## NCU06652 (S-(hydroxymethyl)glutathione dehydrogenase) in Neurospora crassa

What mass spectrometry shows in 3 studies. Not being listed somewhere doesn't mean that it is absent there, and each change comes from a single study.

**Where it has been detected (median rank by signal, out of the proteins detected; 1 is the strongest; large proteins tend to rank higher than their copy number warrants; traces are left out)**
- mycelium	rank 230 of 3600 (1 study)
- conidia	rank 260 of 3600 (1 study)
- cultured cells	rank 350 of 3200 (2 studies, 230 to 480)